== Pseudomonas aeruginosa Probable enoyl-CoA hydratase/isomerase (PA2841) ==

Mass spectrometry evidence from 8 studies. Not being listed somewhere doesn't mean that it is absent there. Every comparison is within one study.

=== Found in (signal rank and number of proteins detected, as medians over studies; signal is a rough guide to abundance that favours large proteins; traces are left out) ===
• cultured cells; rank 1600 of 3500 (6 studies, 1100 to 2100)
• cultured cells (Pseudomonas aeruginosa with Pseudomonas phage phiKZ); rank 1900 of 3000 (2 studies, 1600 to 2200)
• cultured cells (Pseudomonas aeruginosa with Pseudomonas phage WCHPA-P1); rank 2100 of 3400 (1 study)

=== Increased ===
• 10 µM D3 vs DMSO — Pseudomonas aeruginosa PAO1 cells — 1.5× (n=4)

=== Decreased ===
• oxaborole-resistant mutant 10 vs wild type — Pseudomonas aeruginosa cultured in LB medium to early stationary phase — 1.7× (n=4)
• oxaborole-resistant mutant 11 vs wild type — Pseudomonas aeruginosa cultured in LB medium to early stationary phase — 1.6× (n=4)